Gallus gallus STUB1 (E3 ubiquitin-protein ligase CHIP)

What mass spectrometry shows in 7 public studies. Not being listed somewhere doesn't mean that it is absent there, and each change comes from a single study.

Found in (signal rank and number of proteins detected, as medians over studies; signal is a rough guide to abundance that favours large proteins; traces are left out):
  midbrain [rank 1200 of 5800 (1 study)]
  upper beak epithelium [rank 680 of 1500 (1 study)]
  egg tooth [rank 860 of 1400 (1 study)]
  brain [rank 2000 of 6300 (1 study)]
  DF-1 cells [rank 1300 of 2800 (1 study)]
  DF-1 cells (Gallus gallus with Infectious bursal disease virus) [rank 1500 of 2900 (1 study)]
  DT40 cells [rank 2200 of 5100 (2 studies, 2100 to 2400)]
  liver [rank 2700 of 5300 (1 study)]